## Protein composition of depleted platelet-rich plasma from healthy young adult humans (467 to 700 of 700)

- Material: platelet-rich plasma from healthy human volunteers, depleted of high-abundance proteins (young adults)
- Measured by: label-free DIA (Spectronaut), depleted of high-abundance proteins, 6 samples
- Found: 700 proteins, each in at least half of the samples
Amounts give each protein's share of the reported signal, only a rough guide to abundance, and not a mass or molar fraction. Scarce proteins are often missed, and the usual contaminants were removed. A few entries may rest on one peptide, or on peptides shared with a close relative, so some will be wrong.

gene,description,amount (ppm),found in
DBI,Acyl-CoA-binding protein,16,6/6
PCSK9,Proprotein convertase subtilisin/kexin type 9,16,6/6
ESD,S-formylglutathione hydrolase,16,6/6
RAB10,Ras-related protein Rab-10,16,6/6
ANXA5,Annexin A5,16,6/6
BID,BH3-interacting domain death agonist,16,6/6
RAB6A/RAB6B,Ras-related protein Rab-6A,16,6/6
IGHV2-70,Immunoglobulin heavy variable 2-70,15,5/6
ARPC1B,Actin-related protein 2/3 complex subunit 1B,15,6/6
ERAP1,Endoplasmic reticulum aminopeptidase 1,15,6/6
MGLL,Monoglyceride lipase,15,6/6
LMAN2,Vesicular integral-membrane protein VIP36,15,3/6
CYCS,Cytochrome c,15,6/6
ENO2,Gamma-enolase,15,5/6
EEF1G,Elongation factor 1-gamma,15,6/6
MOB1B/MOB1A,MOB kinase activator 1B,15,5/6
CCT8,T-complex protein 1 subunit theta,15,6/6
SRC,Proto-oncogene tyrosine-protein kinase Src,15,6/6
ICAM1,Intercellular adhesion molecule 1,14,6/6
LTF,Lactotransferrin,14,6/6
BPGM,Bisphosphoglycerate mutase,14,4/6
AP2A2/AP2A1,AP-2 complex subunit alpha-2,14,5/6
IGHV7-4-1,Immunoglobulin heavy variable 7-4-1,14,6/6
BLVRB,Flavin reductase (NADPH),14,3/6
PPP2R1A,Serine/threonine-protein phosphatase 2A 65 kDa regulatory subunit A alpha isoform,14,6/6
GANAB,Neutral alpha-glucosidase AB,14,6/6
CLIC4,Chloride intracellular channel protein 4,14,6/6
ITGB1,Integrin beta-1,13,6/6
PRKAR1A,cAMP-dependent protein kinase type I-alpha regulatory subunit,13,6/6
YWHAQ,14-3-3 protein theta,13,6/6
PTPRG,Receptor-type tyrosine-protein phosphatase gamma,13,6/6
CALD1,Caldesmon,13,6/6
MYLK,"Myosin light chain kinase, smooth muscle",13,6/6
MYL9,Myosin regulatory light polypeptide 9,12,6/6
TPM1,Tropomyosin alpha-1 chain,12,6/6
FBLN5,Fibulin-5,12,6/6
CHL1,Neural cell adhesion molecule L1-like protein,12,6/6
FHL1,Four and a half LIM domains protein 1,12,6/6
DPP4,Dipeptidyl peptidase 4,12,6/6
CACNA2D1,Voltage-dependent calcium channel subunit alpha-2/delta-1,12,6/6
IGHV3-72,Immunoglobulin heavy variable 3-72,12,6/6
RANBP1,Ran-specific GTPase-activating protein,12,6/6
SEPTIN11,Septin-11,12,6/6
SH3BGRL2,SH3 domain-binding glutamic acid-rich-like protein 2,12,4/6
HSPG2,Basement membrane-specific heparan sulfate proteoglycan core protein,12,6/6
PSMB2,Proteasome subunit beta type-2,11,6/6
UNC13D,Protein unc-13 homolog D,11,6/6
PYGB,"Glycogen phosphorylase, brain form",11,6/6
IGLV3-27,Immunoglobulin lambda variable 3-27,11,5/6
PGLS,6-phosphogluconolactonase,11,5/6
PDIA3,Protein disulfide-isomerase A3,11,6/6
PTPA,Serine/threonine-protein phosphatase 2A activator,11,6/6
PDIA6,Protein disulfide-isomerase A6,11,6/6
FUCA1,Tissue alpha-L-fucosidase,11,6/6
UBA7,Ubiquitin-like modifier-activating enzyme 7,11,6/6
ACTN4,Alpha-actinin-4,11,6/6
HSP90AB1,Heat shock protein HSP 90-beta,11,6/6
LTA4H,Leukotriene A-4 hydrolase,11,6/6
CD163,Scavenger receptor cysteine-rich type 1 protein M130,11,6/6
CDC42,Cell division control protein 42 homolog,10,6/6
PRUNE1,Exopolyphosphatase PRUNE1,10,6/6
NEXN,Nexilin,10,5/6
SOD2,"Superoxide dismutase [Mn], mitochondrial",10,5/6
TWF2,Twinfilin-2,10,6/6
DNM1L,Dynamin-1-like protein,10,6/6
CD36,Platelet glycoprotein 4,9.8,6/6
SELENBP1,Methanethiol oxidase,9.8,6/6
IGF1,Insulin-like growth factor 1,9.4,3/6
BST1,ADP-ribosyl cyclase/cyclic ADP-ribose hydrolase 2,9.3,6/6
MFAP4,Microfibril-associated glycoprotein 4,9.2,4/6
PLA2G7,Platelet-activating factor acetylhydrolase,9.2,6/6
CORO1B,Coronin-1B,9.2,6/6
SLC4A1,Band 3 anion transport protein,9.1,6/6
TYMP,Thymidine phosphorylase,9,6/6
DPYSL2,Dihydropyrimidinase-related protein 2,8.8,6/6
MINPP1,Multiple inositol polyphosphate phosphatase 1,8.8,6/6
TBCA,Tubulin-specific chaperone A,8.6,5/6
ADAMTS13,A disintegrin and metalloproteinase with thrombospondin motifs 13,8.5,6/6
HPRT1,Hypoxanthine-guanine phosphoribosyltransferase,8.4,6/6
NEDD8,Ubiquitin-like protein NEDD8,8.3,3/6
LGALS1,Galectin-1,8.3,6/6
NAGLU,Alpha-N-acetylglucosaminidase,7.5,6/6
CLTC,Clathrin heavy chain 1,7.4,6/6
SEPTIN2,Septin-2,7.4,6/6
ARRB1,Beta-arrestin-1,7.3,6/6
SEMA4B,Semaphorin-4B,7.3,6/6
PRDX5,"Peroxiredoxin-5, mitochondrial",7.3,6/6
CTSD,Cathepsin D,7.2,6/6
ANXA3,Annexin A3,7.1,6/6
MPST,3-mercaptopyruvate sulfurtransferase,7.1,6/6
CALU,Calumenin,7.1,6/6
IQGAP2,Ras GTPase-activating-like protein IQGAP2,7,4/6
KPNB1,Importin subunit beta-1,7,6/6
MYL12B/MYL12A,Myosin regulatory light chain 12B,7,6/6
MAN2A1,Alpha-mannosidase 2,7,6/6
DUSP3,Dual specificity protein phosphatase 3,7,6/6
OLA1,Obg-like ATPase 1,6.9,6/6
MPP1,55 kDa erythrocyte membrane protein,6.8,6/6
MYH9,Myosin-9,6.8,6/6
CASP3,Caspase-3,6.7,6/6
GNPTG,N-acetylglucosamine-1-phosphotransferase subunit gamma,6.6,3/6
DNM2/DNM1/DNM3,Dynamin-2,6.6,4/6
ANXA1,Annexin A1,6.5,6/6
SNCA,Alpha-synuclein,6.4,6/6
SELP,P-selectin,6.4,4/6
NPEPPS,Puromycin-sensitive aminopeptidase,6.2,6/6
TPD52L2,Tumor protein D54,6.2,5/6
CAT,Catalase,6.2,6/6
HK1,Hexokinase-1,6.2,6/6
RTN4,Reticulon-4,6.1,3/6
IGLV4-69,Immunoglobulin lambda variable 4-69,6.1,5/6
PAFAH1B2,Platelet-activating factor acetylhydrolase IB subunit alpha2,6,6/6
IGLV2-14,Immunoglobulin lambda variable 2-14,6,5/6
EIF4A1,Eukaryotic initiation factor 4A-I,5.8,6/6
SPARCL1,SPARC-like protein 1,5.7,6/6
CAMK1,Calcium/calmodulin-dependent protein kinase type 1,5.6,6/6
PSME1,Proteasome activator complex subunit 1,5.5,6/6
PGD,"6-phosphogluconate dehydrogenase, decarboxylating",5.5,5/6
CTSZ,Cathepsin Z,5.4,3/6
IGKV1D-13/IGKV1-13,Immunoglobulin kappa variable 1D-13,5.2,4/6
EXTL2,Exostosin-like 2,5.1,6/6
SRI,Sorcin,5.1,6/6
RAC1,Ras-related C3 botulinum toxin substrate 1,5,4/6
USP5,Ubiquitin carboxyl-terminal hydrolase 5,4.9,6/6
ASGR2,Asialoglycoprotein receptor 2,4.9,4/6
ANXA6,Annexin A6,4.9,6/6
RAB8A,Ras-related protein Rab-8A,4.7,3/6
PPP1CC/PPP1CA/PPP1CB,Serine/threonine-protein phosphatase PP1-gamma catalytic subunit,4.7,6/6
PCMT1,Protein-L-isoaspartate(D-aspartate) O-methyltransferase,4.5,3/6
GMPR,GMP reductase 1,4.5,5/6
PRKAR2B,cAMP-dependent protein kinase type II-beta regulatory subunit,4.4,4/6
PSMA6,Proteasome subunit alpha type-6,4.4,5/6
OSTF1,Osteoclast-stimulating factor 1,4.4,5/6
PRKCB,Protein kinase C beta type,4.3,4/6
TUBA8,Tubulin alpha-8 chain,4.3,5/6
PEBP4,Phosphatidylethanolamine-binding protein 4,4.3,5/6
IGKV3-7,Probable non-functional immunoglobulin kappa variable 3-7,4.1,5/6
GRAP2,GRB2-related adapter protein 2,4.1,6/6
PLEC,Plectin,4,5/6
PDE5A,"cGMP-specific 3',5'-cyclic phosphodiesterase",4,6/6
NHERF1,Na(+)/H(+) exchange regulatory cofactor NHE-RF1,3.8,6/6
EHD1,EH domain-containing protein 1,3.7,3/6
DIAPH1,Protein diaphanous homolog 1,3.7,6/6
PSMB3,Proteasome subunit beta type-3,3.7,6/6
SERPINA11,Serpin A11,3.7,5/6
CCDC126,Coiled-coil domain-containing protein 126,3.7,6/6
SCGB1A1,Uteroglobin,3.6,4/6
TANGO2,Transport and Golgi organization protein 2 homolog,3.6,4/6
PCBP3/PCBP1/PCBP2,Poly(rC)-binding protein 3,3.6,5/6
OTUB1,Ubiquitin thioesterase OTUB1,3.5,4/6
SULT1A3/SULT1A4,Sulfotransferase 1A3,3.5,6/6
NCK2/NCK1,Cytoplasmic protein NCK2,3.4,6/6
TNC,Tenascin,3.4,6/6
DCTD,Deoxycytidylate deaminase,3.3,3/6
SKAP2,Src kinase-associated phosphoprotein 2,3.1,3/6
RAB1A,Ras-related protein Rab-1A,3.1,3/6
THBS4,Thrombospondin-4,3.1,6/6
FGL1,Fibrinogen-like protein 1,3.1,6/6
RAD23B,UV excision repair protein RAD23 homolog B,3.1,6/6
MYL6,Myosin light polypeptide 6,3,6/6
STXBP2,Syntaxin-binding protein 2,3,6/6
FLT4,Vascular endothelial growth factor receptor 3,2.9,5/6
CTSG,Cathepsin G,2.9,6/6
SPTB,"Spectrin beta chain, erythrocytic",2.8,5/6
S100A11,Protein S100-A11,2.8,4/6
CAND1,Cullin-associated NEDD8-dissociated protein 1,2.7,6/6
CKM,Creatine kinase M-type,2.7,6/6
POSTN,Periostin,2.7,6/6
PSMA3,Proteasome subunit alpha type-3,2.7,5/6
NAP1L4,Nucleosome assembly protein 1-like 4,2.7,3/6
CPNE1,Copine-1,2.7,6/6
IGKV2-30,Immunoglobulin kappa variable 2-30,2.7,3/6
INF2,Inverted formin-2,2.6,6/6
APOA5,Apolipoprotein A-V,2.6,5/6
NHLRC2,NHL repeat-containing protein 2,2.5,5/6
ARHGAP45,Rho GTPase-activating protein 45,2.4,4/6
TGFB1I1,Transforming growth factor beta-1-induced transcript 1 protein,2.4,6/6
CES1,Liver carboxylesterase 1,2.2,4/6
STK24,Serine/threonine-protein kinase 24,2.1,6/6
GNAI2,Guanine nucleotide-binding protein G(i) subunit alpha-2,2.1,3/6
CDH2,Cadherin-2,2.1,4/6
ANXA2P2/ANXA2,Putative annexin A2-like protein,2,5/6
SSC5D,Soluble scavenger receptor cysteine-rich domain-containing protein SSC5D,2,6/6
KIF2A,Kinesin-like protein KIF2A,1.9,6/6
VTA1,Vacuolar protein sorting-associated protein VTA1 homolog,1.8,6/6
VAPA,Vesicle-associated membrane protein-associated protein A,1.8,3/6
PRTN3,Myeloblastin,1.8,5/6
ADAM10,Disintegrin and metalloproteinase domain-containing protein 10,1.7,3/6
LZIC,Protein LZIC,1.7,6/6
ANGPTL6,Angiopoietin-related protein 6,1.7,5/6
INPP5B,"Type II inositol 1,4,5-trisphosphate 5-phosphatase",1.6,5/6
CST6,Cystatin-M,1.6,4/6
ROCK2,Rho-associated protein kinase 2,1.6,5/6
IPO7,Importin-7,1.6,5/6
COPB1,Coatomer subunit beta,1.6,6/6
NAPRT,Nicotinate phosphoribosyltransferase,1.6,6/6
PRPS2/PRPS1,Ribose-phosphate pyrophosphokinase 2,1.5,6/6
ATP6V1A,V-type proton ATPase catalytic subunit A,1.5,5/6
ATP2A3,Sarcoplasmic/endoplasmic reticulum calcium ATPase 3,1.5,3/6
CCT4,T-complex protein 1 subunit delta,1.4,4/6
CCT6A,T-complex protein 1 subunit zeta,1.4,5/6
IGHV3-38-3,Probable non-functional immunoglobulin heavy variable 3-38-3,1.4,3/6
GNAQ,Guanine nucleotide-binding protein G(q) subunit alpha,1.3,6/6
ALDH16A1,Aldehyde dehydrogenase family 16 member A1,1.2,5/6
TSN,Translin,1.2,5/6
QSOX1,Sulfhydryl oxidase 1,1.2,4/6
IGF2,Insulin-like growth factor 2,1.1,3/6
IGFBP6,Insulin-like growth factor-binding protein 6,1.1,3/6
AMY2A,Pancreatic alpha-amylase,1.1,5/6
ANTXR2,Anthrax toxin receptor 2,0.94,6/6
PDCD6IP,Programmed cell death 6-interacting protein,0.91,5/6
TFPI,Tissue factor pathway inhibitor,0.91,4/6
DSG2,Desmoglein-2,0.89,4/6
AARS1,"Alanine--tRNA ligase, cytoplasmic",0.83,5/6
VIM,Vimentin,0.75,3/6
KLHDC7A,Kelch domain-containing protein 7A,0.75,4/6
CYFIP1/CYFIP2,Cytoplasmic FMR1-interacting protein 1,0.73,3/6
CDH1,Cadherin-1,0.65,4/6
PSMB1,Proteasome subunit beta type-1,0.58,4/6
MENT,Protein MENT,0.57,3/6
PDCD6,Programmed cell death protein 6,0.51,4/6
SEPTIN7,Septin-7,0.47,4/6
ACY1,Aminoacylase-1,0.37,3/6
RASA3,Ras GTPase-activating protein 3,0.36,3/6
XPNPEP2,Xaa-Pro aminopeptidase 2,0.33,4/6
RASGRP2,RAS guanyl-releasing protein 2,0.31,4/6
FAH,Fumarylacetoacetase,0.25,4/6
CDHR2,Cadherin-related family member 2,0.24,4/6
SFTPB,Pulmonary surfactant-associated protein B,0.22,3/6
GLRX3,Glutaredoxin-3,0.12,3/6
DBN1,Drebrin,0.12,3/6
DCXR,L-xylulose reductase,0.011,3/6
TUBB4A,Tubulin beta-4A chain,0.00076,5/6
DPP7,Dipeptidyl peptidase 2,0.000095,3/6